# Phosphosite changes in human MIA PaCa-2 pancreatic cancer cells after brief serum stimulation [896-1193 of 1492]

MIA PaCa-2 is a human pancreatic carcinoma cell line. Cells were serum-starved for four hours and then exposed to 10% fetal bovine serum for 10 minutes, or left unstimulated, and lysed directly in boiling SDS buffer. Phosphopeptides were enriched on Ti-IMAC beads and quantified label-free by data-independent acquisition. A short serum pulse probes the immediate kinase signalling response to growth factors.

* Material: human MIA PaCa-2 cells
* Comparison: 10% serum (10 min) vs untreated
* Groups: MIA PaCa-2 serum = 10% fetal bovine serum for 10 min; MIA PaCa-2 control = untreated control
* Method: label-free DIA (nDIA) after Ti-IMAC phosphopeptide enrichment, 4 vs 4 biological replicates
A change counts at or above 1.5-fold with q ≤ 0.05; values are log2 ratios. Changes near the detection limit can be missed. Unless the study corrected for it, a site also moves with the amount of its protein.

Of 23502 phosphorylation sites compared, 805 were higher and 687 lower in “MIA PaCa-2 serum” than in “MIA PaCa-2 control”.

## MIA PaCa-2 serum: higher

| Gene | Residue | Accession | Log2 fold change |
| --- | --- | --- | --- |
| EHBP1 | T663 | Q8NDI1 | +1.2 |
| AFF4 | S836 | Q9UHB7 | +1.2 |
| PFKFB2 | S466 | O60825 | +1.2 |
| PRPF40A | S34 | O75400 | +1.2 |
| BAIAP2 | S263 | Q9UQB8 | +1.2 |
| PI4K2A | S9 | Q9BTU6 | +1.2 |
| PAPOLG | S684 | Q9BWT3 | +1.2 |
| TNRC6A | S1869 | Q8NDV7 | +1.2 |
| RBM14 | S618 | Q96PK6 | +1.2 |
| SIMC1 | T69 | Q8NDZ2 | +1.2 |
| SPECC1L | S868 | Q69YQ0 | +1.2 |
| THOC5 | T328 | Q13769 | +1.2 |
| STXBP3 | S323 | O00186 | +1.2 |
| AGFG1 | S293 | P52594 | +1.2 |
| KIF4A | S801 | O95239 | +1.2 |
| KDM3B | S798 | Q7LBC6 | +1.2 |
| ITPR3 | S934 | Q14573 | +1.2 |
| RIF1 | S1542 | Q5UIP0 | +1.2 |
| ARHGEF12 | T703 | Q9NZN5 | +1.2 |
| ECT2 | S406 | Q9H8V3 | +1.2 |
| PHACTR4 | S427 | Q8IZ21 | +1.2 |
| FKBP15 | S346 | Q5T1M5 | +1.2 |
| CAMKK2 | S511 | Q96RR4 | +1.2 |
| NFIX | S265 | Q14938 | +1.1 |
| MINDY1 | S103 | Q8N5J2 | +1.1 |
| TAB1 | S378 | Q15750 | +1.1 |
| PDCD4 | S457 | Q53EL6 | +1.1 |
| GPSM1 | S413 | Q86YR5 | +1.1 |
| ZC3H11A | S761 | O75152 | +1.1 |
| ZNF609 | S467 | O15014 | +1.1 |
| DENND5A | S851 | Q6IQ26 | +1.1 |
| RECQL4 | S27 | O94761 | +1.1 |
| SLC23A2 | S81 | Q9UGH3 | +1.1 |
| ERBB2 | T701 | P04626 | +1.1 |
| PSD3 | S770 | Q9NYI0 | +1.1 |
| CDC42BPA | S1629 | Q5VT25 | +1.1 |
| FMNL1 | S624 | O95466 | +1.1 |
| OPTN | S526 | Q96CV9 | +1.1 |
| DMXL1 | S924 | Q9Y485 | +1.1 |
| CTNNB1 | S552 | P35222 | +1.1 |
| WASHC2A | S996 | Q641Q2 | +1.1 |
| JUND | S90 | P17535 | +1.1 |
| ZNF638 | S383 | Q14966 | +1.1 |
| KMT2D | T2240 | O14686 | +1.1 |
| ZFC3H1 | S352 | O60293 | +1.1 |
| BCL2L11 | S77 | O43521 | +1.1 |
| NUP50 | S221 | Q9UKX7 | +1.1 |
| ATG4C | S451 | Q96DT6 | +1.1 |
| DENND1A | S988 | Q8TEH3 | +1.1 |
| ARHGAP21 | S924 | Q5T5U3 | +1.1 |
| SEC16A | S534 | O15027 | +1.1 |
| ESYT2 | S691 | A0FGR8 | +1.1 |
| STMN1 | S25 | P16949 | +1.1 |
| SENP2 | S344 | Q9HC62 | +1.1 |
| ATG9A | S761 | Q7Z3C6 | +1.1 |
| RPS6 | S236 | P62753 | +1.1 |
| SRCAP | S2725 | Q6ZRS2 | +1.1 |
| WAC | S266 | Q9BTA9 | +1.1 |
| EPS8 | S476 | Q12929 | +1.1 |
| PLPP6 | S26 | Q8IY26 | +1.1 |
| RPRD2 | S1099 | Q5VT52 | +1.1 |
| DLGAP5 | S332 | Q15398 | +1.1 |
| CAMKK1 | S74 | Q8N5S9 | +1.1 |
| RPS6 | S240 | P62753 | +1.1 |
| HBS1L | S67 | Q9Y450 | +1.1 |
| CTDSPL2 | S28 | Q05D32 | +1.1 |
| DENND2B | S622 | P78524 | +1.1 |
| BCL9L | S915 | Q86UU0 | +1.1 |
| BCL9L | S1004 | Q86UU0 | +1.1 |
| PHF8 | S1021 | Q9UPP1 | +1.1 |
| ZFYVE16 | S939 | Q7Z3T8 | +1.1 |
| PHLDB1 | S51 | Q86UU1 | +1.1 |
| ZFC3H1 | S1046 | O60293 | +1.1 |
| ZNF687 | S1118 | Q8N1G0 | +1.0 |
| NCAPH | S70 | Q15003 | +1.0 |
| RPS6KA3 | S386 | P51812 | +1.0 |
| SLMAP | S148 | Q14BN4 | +1.0 |
| PLEKHF2 | S226 | Q9H8W4 | +1.0 |
| PCNT | S1653 | O95613 | +1.0 |
| AHNAK2 | S4897 | Q8IVF2 | +1.0 |
| POLA1 | S186 | P09884 | +1.0 |
| ARID3A | S353 | Q99856 | +1.0 |
| DSN1 | S109 | Q9H410 | +1.0 |
| GTF2I | S722 | P78347 | +1.0 |
| RIF1 | S1422 | Q5UIP0 | +1.0 |
| NCOA6 | S1481 | Q14686 | +1.0 |
| SIN3A | T284 | Q96ST3 | +1.0 |
| BOD1L1 | S635 | Q8NFC6 | +1.0 |
| CIZ1 | T567 | Q9ULV3 | +1.0 |
| RAI1 | T1068 | Q7Z5J4 | +1.0 |
| ARFIP2 | S72 | P53365 | +1.0 |
| FAM171A1 | T452 | Q5VUB5 | +1.0 |
| PXN | S137 | P49023 | +1.0 |
| LRRFIP1 | S766 | Q32MZ4 | +1.0 |
| RNF31 | S466 | Q96EP0 | +1.0 |
| SMCR8 | S417 | Q8TEV9 | +1.0 |
| STIM2 | S626 | Q9P246 | +1.0 |
| AP1AR | T228 | Q63HQ0 | +1.0 |
| MB21D2 | S433 | Q8IYB1 | +1.0 |
| PPP1R12C | S407 | Q9BZL4 | +1.0 |
| WDR59 | S830 | Q6PJI9 | +1.0 |
| FARP2 | S389 | O94887 | +1.0 |
| CCDC6 | T380 | Q16204 | +1.0 |
| ADGRE5 | S831 | P48960 | +1.0 |
| SLC41A3 | S13 | Q96GZ6 | +1.0 |
| PRKD2 | S198 | Q9BZL6 | +1.0 |
| TBC1D4 | S588 | O60343 | +1.0 |
| DDX20 | S500 | Q9UHI6 | +1.0 |
| LIMA1 | S225 | Q9UHB6 | +1.0 |
| PRKAR2A | S58 | P13861 | +1.0 |
| VIM | S73 | P08670 | +1.0 |
| CASZ1 | S1142 | Q86V15 | +1.0 |
| NT5C2 | S511 | P49902 | +1.0 |
| EPN1 | S454 | Q9Y6I3 | +1.0 |
| ANP32A | S27 | P39687 | +1.0 |
| IQCJ-SCHIP1 | S406 | B3KU38 | +1.0 |
| BRWD1 | S696 | Q9NSI6 | +1.0 |
| SRCAP | T572 | Q6ZRS2 | +1.0 |
| NEK3 | S319 | P51956 | +1.0 |
| IRS1 | S629 | P35568 | +1.0 |
| DENND6A | S127 | Q8IWF6 | +1.0 |
| WDR62 | S49 | O43379 | +1.0 |
| FLNB | S2107 | O75369 | +1.0 |
| BCL7C | S97 | Q8WUZ0 | +1.0 |
| DENND4C | S1325 | Q5VZ89 | +1.0 |
| FRYL | S1957 | O94915 | +1.0 |
| PCNX1 | S117 | Q96RV3 | +1.0 |
| EIF4EBP2 | T70 | Q13542 | +1.0 |
| PROSER2 | S215 | Q86WR7 | +1.0 |
| HARS1 | S27 | P12081 | +1.0 |
| KIF21A | S853 | Q7Z4S6 | +1.0 |
| SPAG9 | S705 | O60271 | +1.0 |
| RBM34 | S14 | P42696 | +1.0 |
| SCYL2 | S677 | Q6P3W7 | +0.9 |
| PHF2 | S655 | O75151 | +0.9 |
| AHNAK | S135 | Q09666 | +0.9 |
| RETREG3 | T10 | Q86VR2 | +0.9 |
| RICTOR | T1135 | Q6R327 | +0.9 |
| TNKS1BP1 | S1029 | Q9C0C2 | +0.9 |
| HDGFL2 | S454 | Q7Z4V5 | +0.9 |
| DCP1A | S226 | Q9NPI6 | +0.9 |
| RRP1B | S736 | Q14684 | +0.9 |
| ADD1 | S12 | P35611 | +0.9 |
| CDC42EP3 | S144 | Q9UKI2 | +0.9 |
| USP10 | S226 | Q14694 | +0.9 |
| SRRM2 | T2289 | Q9UQ35 | +0.9 |
| AHI1 | S507 | Q8N157 | +0.9 |
| TBC1D5 | S522 | Q92609 | +0.9 |
| RXRA | S21 | P19793 | +0.9 |

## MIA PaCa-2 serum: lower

| Gene | Site | Protein id | Log2 fold change |
| --- | --- | --- | --- |
| MARF1 | S760 | Q9Y4F3 | -1.6 |
| ARHGEF40 | T371 | Q8TER5 | -1.6 |
| RBM14 | S649 | Q96PK6 | -1.6 |
| SPTAN1 | S1031 | Q13813 | -1.6 |
| MAST2 | S66 | Q6P0Q8 | -1.6 |
| SLC20A2 | S321 | Q08357 | -1.5 |
| FAM83H | S514 | Q6ZRV2 | -1.5 |
| TRIO | S2508 | O75962 | -1.5 |
| PIEZO1 | S393 | Q92508 | -1.5 |
| USP6NL | S396 | Q92738 | -1.5 |
| APC | S2129 | P25054 | -1.5 |
| PCDHGC3 | S733 | Q9UN70 | -1.5 |
| REPS1 | S736 | Q96D71 | -1.5 |
| RAB11FIP1 | S529 | Q6WKZ4 | -1.5 |
| CDC7 | T503 | O00311 | -1.5 |
| DNMT1 | S154 | P26358 | -1.5 |
| STIM1 | S512 | Q13586 | -1.5 |
| SEMA4B | S818 | Q9NPR2 | -1.5 |
| ZDHHC8 | S629 | Q9ULC8 | -1.5 |
| MARCKSL1 | S101 | P49006 | -1.5 |
| ARFGEF2 | S1511 | Q9Y6D5 | -1.5 |
| VEPH1 | T422 | Q14D04 | -1.4 |
| ZSWIM8 | S1092 | A7E2V4 | -1.4 |
| CLASP1 | T711 | Q7Z460 | -1.4 |
| PRP4K | S20 | Q13523 | -1.4 |
| FOXK2 | S373 | Q01167 | -1.4 |
| KMT2D | S1151 | O14686 | -1.4 |
| PKP3 | S313 | Q9Y446 | -1.4 |
| MEX3D | T510 | Q86XN8 | -1.4 |
| MTMR14 | S624 | Q8NCE2 | -1.4 |
| NFATC2IP | S198 | Q8NCF5 | -1.4 |
| ARHGEF11 | T672 | O15085 | -1.4 |
| PXN | S244 | P49023 | -1.4 |
| AKAP11 | S433 | Q9UKA4 | -1.4 |
| FAM171A2 | S446 | A8MVW0 | -1.4 |
| MICALL2 | S249 | Q8IY33 | -1.4 |
| MEX3D | S514 | Q86XN8 | -1.4 |
| AHNAK2 | S1841 | Q8IVF2 | -1.4 |
| AHNAK2 | S2501 | Q8IVF2 | -1.4 |
| AHNAK2 | S1181 | Q8IVF2 | -1.4 |
| AHNAK2 | S1511 | Q8IVF2 | -1.4 |
| RIF1 | T1408 | Q5UIP0 | -1.4 |
| MRGBP | S191 | Q9NV56 | -1.4 |
| SEPTIN9 | T142 | Q9UHD8 | -1.4 |
| POLDIP3 | T138 | Q9BY77 | -1.4 |
| ZNF687 | S215 | Q8N1G0 | -1.4 |
| TRIOBP | S1955 | Q9H2D6 | -1.4 |
| MAP2 | S1782 | P11137 | -1.4 |
| AHNAK | S5739 | Q09666 | -1.4 |
| AHNAK2 | S2666 | Q8IVF2 | -1.4 |
| AHNAK | S5749 | Q09666 | -1.4 |
| PAK1 | S422 | Q13153 | -1.4 |
| AKAP11 | Y424 | Q9UKA4 | -1.4 |
| ABL1 | T814 | P00519 | -1.3 |
| ORC1 | S273 | Q13415 | -1.3 |
| ARFGEF2 | S1513 | Q9Y6D5 | -1.3 |
| RPS6KA1 | S363 | Q15418 | -1.3 |
| THSD1 | S791 | Q9NS62 | -1.3 |
| ZNF362 | S404 | Q5T0B9 | -1.3 |
| ECT2 | S861 | Q9H8V3 | -1.3 |
| DTX2 | S360 | Q86UW9 | -1.3 |
| FOXK2 | S369 | Q01167 | -1.3 |
| NHERF2 | S303 | Q15599 | -1.3 |
| LMO7 | S704 | Q8WWI1 | -1.3 |
| UBE2O | S836 | Q9C0C9 | -1.3 |
| AHNAK | S220 | Q09666 | -1.3 |
| SRRM2 | S950 | Q9UQ35 | -1.3 |
| SVIL | S50 | O95425 | -1.3 |
| PKP4 | Y1168 | Q99569 | -1.3 |
| ELAC2 | S212 | Q9BQ52 | -1.3 |
| WIPF3 | S149 | A6NGB9 | -1.3 |
| ANKRD50 | S1261 | Q9ULJ7 | -1.3 |
| ARHGEF17 | S914 | Q96PE2 | -1.3 |
| SLC4A7 | S242 | Q9Y6M7 | -1.3 |
| KAZN | T333 | Q674X7 | -1.2 |
| VCPIP1 | S757 | Q96JH7 | -1.2 |
| RASAL2 | S928 | Q9UJF2 | -1.2 |
| SRSF4 | S458 | Q08170 | -1.2 |
| SPIRE2 | S387 | Q8WWL2 | -1.2 |
| PPFIA3 | S1164 | O75145 | -1.2 |
| RASAL2 | S830 | Q9UJF2 | -1.2 |
| DSP | S2821 | P15924 | -1.2 |
| PCDHGC3 | T788 | Q9UN70 | -1.2 |
| GTF2F1 | S436 | P35269 | -1.2 |
| MIA2 | S1125 | Q96PC5 | -1.2 |
| CDCA2 | S470 | Q69YH5 | -1.2 |
| CEP89 | S221 | Q96ST8 | -1.2 |
| PCNX3 | S171 | Q9H6A9 | -1.2 |
| MLXIP | S9 | Q9HAP2 | -1.2 |
| BLTP3B | S774 | A0JNW5 | -1.2 |
| RABEP1 | S410 | Q15276 | -1.2 |
| KMT2A | S2121 | Q03164 | -1.2 |
| CAMSAP1 | S1427 | Q5T5Y3 | -1.2 |
| RANBP3 | T75 | Q9H6Z4 | -1.2 |
| MAST3 | S1215 | O60307 | -1.2 |
| NUFIP2 | Y218 | Q7Z417 | -1.2 |
| AHNAK2 | S4151 | Q8IVF2 | -1.2 |
| USP28 | S113 | Q96RU2 | -1.2 |
| MARK2 | S456 | Q7KZI7 | -1.1 |
| AHNAK2 | S3656 | Q8IVF2 | -1.1 |
| AHNAK2 | S693 | Q8IVF2 | -1.1 |
| AFDN | S1501 | P55196 | -1.1 |
| RPS6KA3 | T365 | P51812 | -1.1 |
| TAF6 | S653 | P49848 | -1.1 |
| AFAP1 | Y353 | Q8N556 | -1.1 |
| AHNAK | S1010 | Q09666 | -1.1 |
| NFATC2IP | S338 | Q8NCF5 | -1.1 |
| ZDHHC8 | S606 | Q9ULC8 | -1.1 |
| MARCKSL1 | T85 | P49006 | -1.1 |
| STX6 | S2 | O43752 | -1.1 |
| CSPP1 | S920 | Q1MSJ5 | -1.1 |
| RASAL2 | S739 | Q9UJF2 | -1.1 |
| KIF21A | S1239 | Q7Z4S6 | -1.1 |
| CRTC3 | S329 | Q6UUV7 | -1.1 |
| MYO1E | S980 | Q12965 | -1.1 |
| CDCA3 | S94 | Q99618 | -1.1 |
| HIVEP1 | S148 | P15822 | -1.1 |
| AHNAK | S5857 | Q09666 | -1.1 |
| STIM1 | S575 | Q13586 | -1.1 |
| TBC1D10B | S22 | Q4KMP7 | -1.1 |
| NHSL3 | S858 | Q9P206 | -1.1 |
| AHNAK | S5830 | Q09666 | -1.1 |
| KANSL3 | S511 and/or S515 | Q9P2N6 | -1.1 |
| ALKBH5 | S371 | Q6P6C2 | -1.0 |
| GTF2I | S517 | P78347 | -1.0 |
| MAP1S | S472 | Q66K74 | -1.0 |
| SETD1A | T1185 | O15047 | -1.0 |
| VAMP3 | S11 | Q15836 | -1.0 |
| MPRIP | S220 | Q6WCQ1 | -1.0 |
| PPFIBP1 | S582 | Q86W92 | -1.0 |
| YAP1 | S397 | P46937 | -1.0 |
| ERBB2 | S1054 | P04626 | -1.0 |
| SPTBN1 | T2320 | Q01082 | -1.0 |
| DENND1A | S523 | Q8TEH3 | -1.0 |
| CRACR2A | S473 | Q9BSW2 | -1.0 |
| RASAL2 | S736 | Q9UJF2 | -1.0 |
| SEMA6B | T790 | Q9H3T3 | -1.0 |
| FMNL1 | S184 | O95466 | -1.0 |
| ZSWIM8 | S1130 | A7E2V4 | -1.0 |
| AHNAK2 | S851 | Q8IVF2 | -1.0 |
| ALDOA | S272 | P04075 | -1.0 |
| MYO18A | S74 | Q92614 | -1.0 |
| ARFGAP3 | S428 | Q9NP61 | -1.0 |
| ITGB4 | S1069 | P16144 | -1.0 |
| ARHGAP21 | S443 | Q5T5U3 | -1.0 |
| LUZP1 | S932 | Q86V48 | -1.0 |
| PRKD2 | S876 | Q9BZL6 | -1.0 |
| LIMK1 | S310 | P53667 | -1.0 |
| RANBP10 | S365 | Q6VN20 | -1.0 |